**Fecal metabolome of newly weaned piglets before sham dosing (Sus scrofa)**

Male Landrace × Large White piglets were weaned at about three weeks of age, housed two to a pen and fed a corn-soybean meal pelleted diet. Feces were collected from the pen floor one day before the first dose in a trial of enterotoxigenic E. coli challenge; these pens were later given sham doses of saline. The lyophilized feces were profiled by untargeted gas chromatography time-of-flight mass spectrometry.

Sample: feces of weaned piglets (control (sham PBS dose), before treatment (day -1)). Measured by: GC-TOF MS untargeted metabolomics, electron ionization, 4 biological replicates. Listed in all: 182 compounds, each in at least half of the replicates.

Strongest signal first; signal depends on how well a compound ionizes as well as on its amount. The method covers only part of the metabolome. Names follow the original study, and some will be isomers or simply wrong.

1. Alanine
2. Stearic acid
3. Valine
4. Leucine
5. Palmitic acid
6. Isoleucine
7. Pyroglutamic acid
8. Proline
9. Glycine
10. Aspartic acid
11. Glutamic acid
12. Phosphate
13. Tyrosine
14. Phenylacetic acid
15. Uracil
16. Glycerol
17. Phenylalanine
18. 2-Aminobutyric acid
19. 2-Hydroxyhexanoic acid
20. Serine
21. Lactic acid
22. Succinic acid
23. Arachidic acid
24. Pentadecanoic acid
25. 5-Aminovaleric acid
26. Myristic acid
27. Methionine
28. Elaidic acid
29. 2-Ketoisocaproic acid
30. Heptadecanoic acid
31. Ethanolamine
32. Cholesterol
33. beta-Alanine
34. Thymine
35. Isoheptadecanoic acid
36. Xanthine
37. Benzoic acid
38. Threonine
39. Adipic acid
40. 2-Hydroxybutyric acid
41. Hypoxanthine
42. 2-Hydroxyglutaric acid
43. Oleic acid
44. trans-4-Hydroxyproline
45. Nicotinic acid
46. Urea
47. Behenic acid
48. Pipecolic acid
49. 4-Hydroxybutyric acid
50. 3-Hydroxypropionic acid
51. Methionine sulfoxide
52. 3-Phenyllactic acid
53. Fucose
54. Tryptophan
55. Hydroxycarbamic acid
56. alpha-Tocopherol
57. Lanosterol
58. 3-Hydroxybutyric acid
59. Arabinose
60. Ribose
61. 1-Deoxyerythritol
62. myo-Inositol
63. 4-Hydroxybenzoic acid
64. Glyceric acid
65. Ornithine
66. Sarcosine
67. Malic acid
68. Norvaline
69. Dihydrocholesterol
70. Uric acid
71. 6-Hydroxynicotinic acid
72. 1,3-Propanediol
73. 3-Aminoisobutyric acid
74. Arabitol
75. Lyxitol
76. Hexadecane
77. 4-Hydroxyphenylacetic acid
78. Piperidone
79. Palmitoleic acid
80. Glutaric acid
81. 3,4-Dihydroxyhydrocinnamic acid
82. 3-Aminoglutaric acid
83. 2-Deoxyerythritol
84. Pseudouridine
85. Hydrocinnamic acid
86. Lignoceric acid
87. Pelargonic acid
88. Linoleic acid
89. Fumaric acid
90. N-Acetylglutamic acid
91. 1,3-Diaminopropane
92. 2-Oxoadipic acid
93. Indole-3-acetic acid
94. Ribitol
95. N-Acetylaspartic acid
96. Citric acid
97. 2-Oxoglutaric acid
98. Oleamide
99. Glycolic acid
100. Gamma-tocopherol
101. Nonadecanoic acid
102. Glycerol 3-phosphate
103. Oxalic acid
104. Chimyl alcohol
105. MG 18:1
106. Pyruvic acid
107. Lithocholic acid
108. 4-Hydroxymandelic acid
109. Pantothenic acid
110. 2-Aminoadipic acid
111. N-Acetylputrescine
112. Malonic acid
113. 4-Hydroxyphenyllactic acid
114. N-Acetylhexosamine
115. Indole-3-lactic acid
116. Batyl alcohol
117. 2-Isopropylmalic acid
118. Ala-Ala
119. 2,6-Diaminopimelic acid
120. Urocanic acid
121. Phytanic acid
122. Parabanic acid
123. 2-Methylglutaric acid
124. Arachidonic acid
125. 2,4-Diaminobutyric acid
126. Glycerol 3-galactoside
127. Gondoic acid
128. MG 16:0
129. Aminomalonic acid
130. Quinolinic acid
131. Pimelic acid
132. Adenine
133. Erythritol
134. Octadecanol
135. Orotic acid
136. Isoribose
137. Inositol 4-phosphate
138. 1-Hexadecanol
139. Homoserine
140. Isothreonic acid
141. Thymidine
142. Chenodeoxycholic acid
143. Capric acid
144. 3-Hydroxy-3-methylglutaric acid
145. 2-Deoxytetronic acid
146. Sphingosine
147. 3-(4-Hydroxyphenyl)propionic acid
148. Citramalic acid
149. Xylitol
150. Cysteine
151. Sucrose
152. Indole-3-propionic acid
153. Docosahexaenoic acid
154. 3-Hydroxyphenylacetic acid
155. Biphenyl
156. Creatinine
157. Tyrosol
158. Cellobiose
159. 3-Ureidopropionic acid
160. Histidine
161. Lactamide
162. Guanine
163. Threitol
164. Lactose
165. O-Acetylserine
166. Threonic acid
167. Glutamine
168. Glucoheptulose
169. Phosphoethanolamine
170. Maltotriose
171. N-Acetylgalactosamine
172. Asparagine
173. Inosine
174. Glucose 6-phosphate
175. 3-Hydroxybenzoic acid
176. 3,6-Anhydrogalactose
177. 3,6-Anhydroglucose
178. 4-Pyridoxic acid
179. Ketohexose
180. Taurine
181. Daidzein
182. Sophorose

Free amino acids, especially alanine, valine, leucine and isoleucine, lead the list together with the saturated fatty acids stearic and palmitic acid. Each sample is a pen-level collection from the floor, so it mixes feces from two animals.